Title: Plasmodium falciparum PF3D7_1249100 (THUMP domain-containing protein)

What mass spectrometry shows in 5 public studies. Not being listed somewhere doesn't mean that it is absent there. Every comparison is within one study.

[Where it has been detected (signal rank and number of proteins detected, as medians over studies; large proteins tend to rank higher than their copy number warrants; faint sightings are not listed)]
• asexual blood stage (Plasmodium falciparum with Homo sapiens) — #430 of 5900 (1 study)
• gametocytes — #840 of 4300 (1 study)
• cultured cells — #790 of 3800 (2 studies, 620 to 960)
• cultured cells (Plasmodium falciparum with Homo sapiens) — #1000 of 2500 (1 study)
• stage V gametocytes — #1600 of 2300 (1 study)